# ABCC1 Multidrug resistance-associated protein 1 in Homo sapiens (entries 1 to 269 of 807)

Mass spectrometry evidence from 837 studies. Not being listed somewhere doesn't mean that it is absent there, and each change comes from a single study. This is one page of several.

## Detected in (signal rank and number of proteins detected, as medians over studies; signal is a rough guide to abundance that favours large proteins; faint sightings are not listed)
  A549-hACE2 cells; no. 270 of 6700 (1 study)
  A549-hACE2 cells (Homo sapiens with Severe acute respiratory syndrome coronavirus 2); no. 280 of 6700 (1 study)
  A549 cells (Homo sapiens with Simian adenovirus Y25 with Severe acute respiratory syndrome coronavirus 2); no. 290 of 6400 (1 study)
  A549 cells (Homo sapiens with Human adenovirus C serotype 5); no. 280 of 5600 (1 study)
  alveolar type 2 epithelial cells; no. 210 of 2600 (1 study)
  H1944 cells; no. 220 of 2700 (1 study)
  iPSC-derived retinal pigment epithelium; no. 430 of 7600 (1 study)
  valve interstitial cells; no. 450 of 7600 (1 study)
  MRC-5 cells (Homo sapiens with Simian adenovirus Y25 with Severe acute respiratory syndrome coronavirus 2); no. 410 of 5900 (1 study)
  D283 Med cells; no. 550 of 9600 (1 study)
  C3A cells; no. 330 of 3400 (1 study)
  proximal tubular epithelial cells; no. 460 of 6400 (1 study)
  cultured breast cell line; no. 510 of 6900 (1 study)
  RCC4 cells; no. 510 of 6300 (1 study)
  HCCLM3 cells; no. 520 of 5800 (1 study)
  A549 cells (Homo sapiens with Influenza A virus); no. 580 of 7100 (4 studies, 350 to 1000)
  astrocytes (Homo sapiens with Human immunodeficiency virus 1 with Severe acute respiratory syndrome coronavirus 2); no. 530 of 5600 (1 study)
  A549 cells (Homo sapiens with Influenza B virus); no. 530 of 5300 (1 study)
  pericytes; no. 590 of 6500 (1 study)
  SK-HEP-1 cells; no. 440 of 3600 (1 study)
  astrocytes (Homo sapiens with Severe acute respiratory syndrome coronavirus 2); no. 560 of 5600 (1 study)
  foreskin fibroblasts; no. 640 of 7200 (1 study)
  cancer-associated fibroblasts; no. 650 of 6700 (2 studies, 410 to 900)
  SU.86.86 cells; no. 760 of 7900 (1 study)
  A549 cells; no. 680 of 6200 (31 studies, middle half 500 to 1100)
  retinal pigment epithelium; no. 760 of 7100 (1 study)
  HEK293T cells (Homo sapiens with Severe acute respiratory syndrome coronavirus 2); no. 740 of 5200 (1 study)
  KYSE-270 cells; no. 970 of 8300 (1 study)
  OV231 cells; no. 900 of 7200 (1 study)
  pericytes (Homo sapiens with Human immunodeficiency virus 1 with Severe acute respiratory syndrome coronavirus 2); no. 860 of 6500 (1 study)
  HFFF2 cells; no. 880 of 6700 (1 study)
  pericytes (Homo sapiens with Severe acute respiratory syndrome coronavirus 2); no. 890 of 6500 (1 study)
  K029A cells; no. 900 of 6600 (1 study)
  N/TERT-1 keratinocytes; no. 950 of 6900 (1 study)
  MRC-5 cells; no. 680 of 3500 (3 studies, 320 to 2000)
  MDA-MB-231-LM2 cells; no. 870 of 5600 (1 study)
  3D bone model; no. 680 of 3300 (1 study)
  PSN1 cells; no. 1100 of 8900 (1 study)
  BT12 cells; no. 590 of 2400 (1 study)
  Panc-1 cells; no. 920 of 5600 (8 studies, middle half 650 to 1700)
  lung microvascular endothelial cells; no. 840 of 4600 (1 study)
  PEO1 cells; no. 990 of 6300 (1 study)
  MKN45 cells; no. 630 of 2400 (1 study)
  BJ fibroblasts; no. 640 of 2500 (1 study)
  MEL202 R625G-DEG cells; no. 1100 of 7900 (1 study)
  WI-38 cells; no. 650 of 2500 (1 study)
  SK-BR-3 cells; no. 1000 of 5600 (1 study)
  skeletal muscle myotubes; no. 800 of 3400 (2 studies, 440 to 1200)
  MCF7 and T47D cells; no. 1200 of 7400 (1 study)
  Hs 766T cells; no. 690 of 2400 (2 studies, 600 to 780)
  HFE145 cells; no. 680 of 2400 (1 study)
  osteoblasts; no. 1200 of 7100 (1 study)
  hepatic stellate cells; no. 1100 of 6400 (1 study)
  brown adipocytes; no. 780 of 3100 (1 study)
  SF188 cells; no. 750 of 2800 (1 study)
  SK-OV-3 cells; no. 1000 of 4800 (3 studies, 920 to 1300)
  A549 cells (Homo sapiens with Severe acute respiratory syndrome coronavirus 2); no. 970 of 4100 (4 studies, 490 to 1400)
  LM2 cells; no. 1300 of 7400 (1 study)
  UPMM3 cells; no. 870 of 3200 (1 study)
  BT-549 cells; no. 1300 of 7200 (2 studies, 1100 to 1500)
  KBM-7 cells; no. 1300 of 7500 (1 study)
  infected red blood cells (Plasmodium falciparum with Homo sapiens); no. 680 of 1900 (1 study)
  GP2d cells; no. 1200 of 6200 (1 study)
  glioblastoma cells; no. 1300 of 7200 (3 studies, 840 to 2100)
  fibroblasts (Homo sapiens with Murine respirovirus); no. 1300 of 7300 (1 study)
  A-498 cells; no. 1300 of 7400 (1 study)
  HepaRG cells; no. 720 of 2000 (1 study)
  Hs 578T cells; no. 1200 of 5800 (1 study)
  GAMG cells; no. 1400 of 7000 (2 studies, 1000 to 1700)
  SW1990 cells; no. 1400 of 7000 (1 study)
  CHP-212 cells; no. 720 of 1900 (1 study)
  kidney tubular epithelial cells; no. 1600 of 9200 (1 study)
  UPMM2 cells; no. 910 of 3000 (1 study)
  prostate tumor orthograft (Homo sapiens with Mus musculus); no. 860 of 2700 (1 study)
  aortic smooth muscle cells; no. 1200 of 5300 (1 study)
  endothelial cells; no. 1100 of 4300 (1 study)
  cervical squamous cell carcinoma cells; no. 1400 of 6300 (1 study)
  urothelial tumor cells; no. 1000 of 3700 (1 study)
  JJN-3 cells; no. 1600 of 8400 (1 study)
  blood; no. 1000 of 3400 (1 study)
  LNCaP cells; no. 1300 of 6000 (7 studies, 480 to 2000)
  hTERT RPE-1 cells; no. 1500 of 7100 (3 studies, 960 to 3000)
  SCaBER cells; no. 1300 of 5400 (1 study)
  HFFF-TERT fibroblasts (Homo sapiens with human cytomegalovirus); no. 1400 of 5800 (1 study)
  A549-ACE2 cells (Homo sapiens with Severe acute respiratory syndrome-related coronavirus); no. 1400 of 5700 (1 study)
  giant cell tumor of bone cells; no. 1500 of 7000 (1 study)
  A549-ACE2 cells (Homo sapiens with Severe acute respiratory syndrome coronavirus 2); no. 1400 of 5700 (3 studies, 120 to 2800)
  A549-ACE2 cells; no. 1400 of 5700 (3 studies, 140 to 2900)
  craniopharyngioma; no. 1200 of 3600 (1 study)
  1BR3-hTERT cells; no. 1700 of 7400 (1 study)
  osteosarcoma cells; no. 1600 of 7100 (1 study)
  macrophages; no. 1200 of 3600 (2 studies, 1100 to 1300)
  synovial fibroblasts; no. 1500 of 6000 (1 study)
  ARPE-19 cells; no. 1600 of 6600 (2 studies, 500 to 2700)
  astrocytes; no. 1400 of 4800 (2 studies, 740 to 2000)
  SKOV3-IP1 cells; no. 1600 of 6300 (1 study)
  high-grade glioma; no. 1300 of 4600 (1 study)
  blood platelets; no. 1100 of 3200 (3 studies, 340 to 1300)
  NB1 cells; no. 1800 of 8300 (2 studies, 890 to 2700)
  meibomian gland carcinoma cells; no. 1200 of 3800 (1 study)
  iPSC-derived cardioids; no. 1300 of 4600 (1 study)
  nasal epithelium ALI culture (Homo sapiens with Severe acute respiratory syndrome coronavirus 2); no. 1300 of 4300 (1 study)
  LM3 cells; no. 1400 of 5300 (1 study)
  HT-1080 cells; no. 1800 of 8500 (2 studies, 1600 to 2000)
  H4 cells; no. 1400 of 5100 (1 study)
  urothelial cells; no. 1700 of 7500 (1 study)
  hepatocyte-like cells; no. 1200 of 3300 (1 study)
  AsPC-1 cells; no. 1700 of 6700 (1 study)
  TIG-3 cells; no. 1700 of 6700 (1 study)
  myospheres; no. 1000 of 2500 (1 study)
  urothelial cells (Homo sapiens with BK polyomavirus); no. 1800 of 7500 (1 study)
  blood outgrowth endothelial cells; no. 1900 of 8300 (1 study)
  skin-derived mast cells; no. 1300 of 4100 (1 study)
  nasal epithelium ALI culture; no. 1400 of 4300 (1 study)
  T-ALL cells; no. 1800 of 7500 (1 study)
  SGBS preadipocytes; no. 1100 of 2600 (1 study)
  BxPC-3 cells; no. 1200 of 3400 (2 studies, 1200 to 1300)
  urothelial tumoroids; no. 1300 of 3800 (1 study)
  NUGC-4 cells; no. 1000 of 2300 (1 study)
  OV81.2 cells; no. 1900 of 7200 (1 study)
  cultured cancer cells; no. 2000 of 8300 (1 study)
  NALM-6 cells; no. 2000 of 8100 (1 study)
  SNU-423 cells; no. 1800 of 6600 (1 study)
  skin tumor; no. 1800 of 6500 (1 study)
  aortic endothelial cells; no. 2100 of 8600 (1 study)
  organotypic epidermis; no. 1800 of 6700 (1 study)
  MCF10A cells; no. 1900 of 7200 (5 studies, 740 to 3000)
  MelJuSo cells; no. 1800 of 6700 (1 study)
  enteroids; no. 1800 of 6300 (1 study)
  HUVEC; no. 1800 of 6300 (6 studies, 880 to 2800)
  H226 cells; no. 1300 of 3100 (1 study)
  Ishikawa cells; no. 1900 of 6800 (1 study)
  iPSC-derived neural cells; no. 2100 of 8300 (1 study)
  THP-1 macrophages; no. 1600 of 4900 (3 studies, 720 to 3200)
  glioblastoma stem cells; no. 1100 of 2500 (1 study)
  bile duct; no. 1600 of 4600 (1 study)
  BT-20 cells; no. 2100 of 8100 (1 study)
  bone marrow mesenchymal stromal cells; no. 1600 of 4800 (2 studies, 1300 to 2000)
  LS1034 cells; no. 2000 of 7900 (1 study)
  intestinal epithelial cell monolayers; no. 1700 of 5500 (1 study)
  umbilical vein endothelial cells; no. 1700 of 5400 (5 studies, 130 to 3100)
  451Lu cells; no. 1500 of 4000 (1 study)
  gastric cancer cell lines; no. 2000 of 7500 (1 study)
  iPSC-derived endothelial cells; no. 1900 of 6700 (1 study)
  HFFF-TERT fibroblasts (Homo sapiens with Vaccinia virus); no. 2000 of 6900 (2 studies, 1400 to 2500)
  placenta barrier model; no. 2000 of 7000 (1 study)
  kidney endothelial cells; no. 2200 of 8500 (1 study)
  KURAMOCHI cells; no. 1700 of 5100 (1 study)
  SNU-C5 cells (Homo sapiens with Escherichia coli); no. 2300 of 9100 (1 study)
  Caco-2 cells; no. 2000 of 7100 (2 studies, 1200 to 2800)
  tumor pericytes; no. 1800 of 5600 (1 study)
  platelets; no. 1400 of 3500 (5 studies, 980 to 1700)
  HMC3 cells; no. 2200 of 8100 (2 studies, 1900 to 2500)
  cardiac endothelial cells; no. 2200 of 8400 (1 study)
  BT40 cells; no. 1600 of 4600 (1 study)
  BE(2)-C cells; no. 1800 of 5400 (2 studies, 1600 to 1900)
  HFF cells infected with parasites (Toxoplasma gondii with Homo sapiens); no. 1500 of 4000 (1 study)
  brain endothelial cells; no. 2200 of 8500 (1 study)
  CD4+ CAR-T cells; no. 1700 of 5100 (1 study)
  HT-29 cells; no. 2100 of 7500 (5 studies, 1300 to 4100)
  H460 cells; no. 1300 of 3000 (1 study)
  iPSC-derived astrocytes; no. 2000 of 6800 (4 studies, 1500 to 3700)
  lung endothelial cells; no. 2300 of 8500 (1 study)
  OECM-1 cells; no. 2000 of 6700 (1 study)
  HepAD38 cells; no. 1600 of 4400 (1 study)
  iPSC-derived microglia; no. 2000 of 6700 (2 studies, 1700 to 2400)
  H9 embryonic stem cells; no. 1700 of 4600 (1 study)
  HFF-1 cells (Homo sapiens with Human betaherpesvirus 5); no. 1800 of 5100 (1 study)
  T24 cells; no. 2200 of 7700 (2 studies, 1900 to 2600)
  LS180 cells; no. 2600 of 11000 (1 study)
  HCT116 cells; no. 1900 of 5800 (27 studies, middle half 1600 to 2300)
  Hep3B2.1-7 cells; no. 2000 of 6600 (1 study)
  SNU-C5 cells; no. 2300 of 8000 (1 study)
  OCI-Ly1 cells; no. 2300 of 7900 (1 study)
  fibroblasts; no. 2100 of 6800 (5 studies, 1200 to 3000)
  colon organoids; no. 1900 of 5400 (2 studies, 1100 to 2600)
  mesangial cells; no. 2100 of 6800 (1 study)
  SaOS-2 cells; no. 2200 of 7000 (1 study)
  VL-17A cells; no. 2000 of 6100 (1 study)
  MCF-7 cells; no. 2200 of 7000 (16 studies, middle half 1700 to 3600)
  OVCAR-3 cells; no. 2400 of 8700 (2 studies, 1200 to 3600)
  HFF-1 cells; no. 1800 of 4700 (4 studies, 1600 to 2600)
  AML cells; no. 1900 of 5400 (2 studies, 1900 to 2000)
  liver endothelial cells; no. 2400 of 8400 (1 study)
  bone marrow mesenchymal stem cells; no. 1900 of 5500 (2 studies, 1500 to 2400)
  granulosa cells; no. 1800 of 4600 (1 study)
  HFFF-TERT fibroblasts; no. 2200 of 6900 (2 studies, 1500 to 2900)
  Jurkat cells; no. 2200 of 6800 (11 studies, middle half 1700 to 3100)
  bladder cancer cell lines; no. 1900 of 4900 (1 study)
  UPMD2 cells; no. 1500 of 3200 (1 study)
  pancreatic cancer cells; no. 2100 of 6300 (3 studies, 710 to 2700)
  lung; no. 2700 of 9800 (2 studies, 2000 to 3300)
  SCC-25 cells; no. 1500 of 3300 (1 study)
  jejunal enteroids; no. 2200 of 6700 (1 study)
  OKF6/TERT1 cells; no. 1800 of 4100 (1 study)
  RPE1 cells; no. 2000 of 5100 (2 studies, 1400 to 2500)
  IMR-90 cells; no. 2400 of 7500 (1 study)
  bone marrow stromal stem cells; no. 1700 of 3700 (1 study)
  circulating osteoprogenitor cells; no. 1500 of 2900 (1 study)
  cultured adipocytes; no. 2100 of 6000 (1 study)
  DKFZ-BT66 cells; no. 2100 of 5700 (1 study)
  low-grade serous ovarian cancer cells; no. 1600 of 3400 (1 study)
  RC-K8 cells; no. 2500 of 7800 (1 study)
  Calu-3 cells (Homo sapiens with Severe acute respiratory syndrome coronavirus 2); no. 2400 of 7400 (4 studies, 1100 to 3400)
  1321N1 cells; no. 2900 of 11000 (1 study)
  dermal microvascular endothelial cells; no. 2300 of 6700 (2 studies, 820 to 3700)
  glioma stem cells; no. 2300 of 7000 (3 studies, 1500 to 5800)
  iPSC-derived neuronal cells; no. 2400 of 7600 (1 study)
  HMEC-1 cells; no. 1600 of 3300 (1 study)
  renal proximal tubular epithelial cells; no. 2400 of 7500 (1 study)
  peripheral blood mononuclear cells; no. 2200 of 6100 (2 studies, 1500 to 2900)
  SUM159PT cells; no. 2100 of 5600 (3 studies, 540 to 2300)
  renal proximal tubular epithelial cells (Homo sapiens with BK polyomavirus); no. 2400 of 7500 (1 study)
  mesenchymal stem cells; no. 2000 of 4800 (4 studies, 920 to 2900)
  occipital artery; no. 1800 of 4200 (1 study)
  Caco-2 cells (Homo sapiens with Severe acute respiratory syndrome coronavirus 2); no. 2200 of 6300 (2 studies, 1700 to 2800)
  NCI-H1650 cells; no. 1700 of 3300 (1 study)
  VM-Cub-1 cells; no. 1400 of 2400 (1 study)
  prostate cancer cells; no. 2600 of 8400 (2 studies, 1600 to 3600)
  A673 cells; no. 2200 of 5900 (2 studies, 1200 to 3200)
  OE33 cells; no. 2000 of 4600 (2 studies, 1700 to 2200)
  heart left ventricle; no. 2400 of 6800 (2 studies, 2300 to 2500)
  COR-L24 cells; no. 2700 of 8500 (1 study)
  oral squamous cell carcinoma; no. 2000 of 4600 (1 study)
  esophagus; no. 2200 of 5800 (3 studies, 380 to 2200)
  HPAF-II cells; no. 2000 of 4900 (1 study)
  RKO cells; no. 2400 of 6500 (6 studies, 1300 to 3400)
  monocyte-derived macrophages; no. 2200 of 5700 (7 studies, 1500 to 2800)
  HepG2 cells; no. 2400 of 6400 (18 studies, middle half 2000 to 2900)
  PNT1A cells; no. 2100 of 5300 (1 study)
  dermal fibroblasts; no. 2200 of 5700 (9 studies, middle half 2100 to 2400)
  coronary artery smooth muscle cells; no. 1800 of 3600 (2 studies, 1700 to 1900)
  adipose tissue mast cells; no. 1600 of 3000 (1 study)
  Ewing sarcoma cells; no. 2500 of 7300 (1 study)
  AMO-1 cells; no. 2200 of 5300 (1 study)
  DKFZ-BT40 cells; no. 2300 of 5600 (1 study)
  cholangiocytes; no. 2600 of 7500 (1 study)
  brain microvascular endothelial cells; no. 2100 of 4900 (5 studies, 1600 to 2600)
  pleura; no. 2300 of 5500 (1 study)
  NIH:OVCAR-3 cells; no. 2100 of 4900 (1 study)
  EA.hy926 cells; no. 2700 of 7900 (2 studies, 2300 to 3100)
  HBEC3-KT cells; no. 2100 of 4600 (1 study)
  SW1463 cells; no. 2800 of 8600 (1 study)
  TT cells; no. 2800 of 8100 (1 study)
  MDA-MB-231 cells; no. 2100 of 4700 (23 studies, middle half 1500 to 2500)
  intestine; no. 1600 of 2600 (1 study)
  BJ-5ta cells; no. 2500 of 6400 (1 study)
  Calu-3 cells; no. 2700 of 7400 (2 studies, 2000 to 3400)
  low-grade serous ovarian carcinoma cell lines; no. 2300 of 5500 (1 study)
  gingival fibroblasts (Homo sapiens with Human alphaherpesvirus 1); no. 2300 of 5200 (1 study)
  MUTZ-3 cells; no. 2000 of 4200 (1 study)
  temporal artery; no. 2000 of 4200 (1 study)
  HAP1 cells; no. 2700 of 7100 (9 studies, middle half 1900 to 3200)
  NCI-H838 cells; no. 1800 of 3100 (1 study)
  OVSAHO cells; no. 2200 of 5000 (1 study)
  KM12 cells; no. 2400 of 5500 (2 studies, 2200 to 2500)
  T47D cells; no. 2400 of 5900 (3 studies, 1300 to 3900)
  adipocytes; no. 1800 of 3000 (1 study)
  CD8+ CAR-T cells; no. 2500 of 6400 (1 study)
  SK-MEL-28 cells; no. 3300 of 11000 (1 study)
  breast cell lines; no. 1500 of 2300 (1 study)
  triple-negative breast cancer cells; no. 1500 of 2300 (1 study)
  articular chondrocytes; no. 2700 of 7200 (1 study)
  limbal epithelial stem cells; no. 2100 of 4100 (1 study)
  induced pluripotent stem cells; no. 2800 of 7800 (13 studies, middle half 2400 to 3600)
  trophectoderm-like cells; no. 3000 of 8600 (1 study)
  fibroblasts (Homo sapiens with Human betaherpesvirus 5); no. 2700 of 6900 (1 study)
  keratinocytes; no. 2100 of 4100 (4 studies, 1400 to 2700)
  MDA-MB-468 cells; no. 2900 of 8200 (2 studies, 1400 to 4500)